## Saccharomyces cerevisiae DBF20 (Serine/threonine-protein kinase DBF20) [P32328]

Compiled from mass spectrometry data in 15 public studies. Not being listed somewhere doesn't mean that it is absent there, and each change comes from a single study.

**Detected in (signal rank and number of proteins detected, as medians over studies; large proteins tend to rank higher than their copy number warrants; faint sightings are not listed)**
  cultured cells; no. 2300 of 4100 (10 studies, middle half 2000 to 2700)

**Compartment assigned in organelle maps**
  cytosol; yeast cells

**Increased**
  nitrogen limitation (C/N 30) vs carbon limitation — Saccharomyces cerevisiae chemostat cultures at dilution rate 0.2 per hour — 1.5x (n=2)
  nitrogen limitation (C/N 50) vs carbon limitation — Saccharomyces cerevisiae chemostat cultures at dilution rate 0.2 per hour — 1.8x (n=2)
  nitrogen limitation (C/N 115) vs carbon limitation — Saccharomyces cerevisiae chemostat cultures at dilution rate 0.2 per hour — 2x (n=2)

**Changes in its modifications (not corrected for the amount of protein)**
  S325 phosphorylation (P32328): rim15 deletion vs wild type, both treated with rapamycin for 1 h — Saccharomyces cerevisiae cells grown in synthetic dextrose complete medium — 3.2x lower (n=3)
  S54 phosphorylation (P32328): nitrogen starvation vs exponential growth, wild type — Saccharomyces cerevisiae wild-type cells grown in synthetic dextrose complete medium — 2.7x lower (n=6)
  S75 phosphorylation (P32328): 8 days of starvation vs exponential growth, both untreated — Saccharomyces cerevisiae cells grown in SD medium — quantified only in day 8 untreated (n=3)
  S75 phosphorylation (P32328): starvation vs exponential growth — Saccharomyces cerevisiae BY4741 cells — 3.5x lower (n=2)
  T48 phosphorylation (P32328): nitrogen starvation vs exponential growth, wild type — Saccharomyces cerevisiae wild-type cells grown in synthetic dextrose complete medium — 2.2x higher (n=6)